## GAPDH Glyceraldehyde-3-phosphate dehydrogenase in Canis lupus [Q0QET4]

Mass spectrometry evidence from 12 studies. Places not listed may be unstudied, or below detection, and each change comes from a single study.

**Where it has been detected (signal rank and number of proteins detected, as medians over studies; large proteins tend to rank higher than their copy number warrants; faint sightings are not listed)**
MDCK cells	no. 8 of 740 (1 study)
SI-6 cells (Canis lupus familiaris with Influenza A virus)	no. 11 of 1300 (1 study)
endothelial colony-forming cells	no. 26 of 7200 (1 study)
MDCK cells (Canis lupus familiaris with Influenza A virus)	no. 16 of 1300 (1 study)
mammary tumor	no. 33 of 2000 (1 study)
mammary gland stroma	no. 36 of 160 (1 study)
cerebrospinal fluid	no. 140 of 1000 (1 study)

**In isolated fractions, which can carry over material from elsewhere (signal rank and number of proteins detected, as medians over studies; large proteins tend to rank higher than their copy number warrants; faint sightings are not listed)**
dog uterine stromal cells, extracellular vesicles	no. 15 of 2200 (1 study)
MDCK cells, extracellular vesicles	no. 41 of 680 (2 studies, 28 to 54)
cerebrospinal fluid, extracellular vesicles	no. 66 of 1300 (1 study)
bone marrow mesenchymal stem cells, culture medium	no. 56 of 560 (1 study)
adipose-derived mesenchymal stem cells, culture medium	no. 86 of 580 (2 studies, 71 to 100)
cerebrospinal fluid, SEC fraction 4	no. 140 of 1100 (1 study)
cerebrospinal fluid, depleted of abundant proteins	no. 160 of 1100 (1 study)
cerebrospinal fluid, SEC fraction 5	no. 180 of 1200 (1 study)

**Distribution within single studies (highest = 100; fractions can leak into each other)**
fractions of cerebrospinal fluid: extracellular vesicles 100, SEC fraction 4 44, whole 35, depleted of abundant proteins 26, down to SEC fraction 5 16

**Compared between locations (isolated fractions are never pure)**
SEC fraction 3 (EV-enriched) vs intact CSF [pooled cerebrospinal fluid from dogs]: 2.7x higher (n=3)
SEC fraction 3 vs SEC fraction 5 [pooled cerebrospinal fluid from dogs]: 4.5x higher (n=3)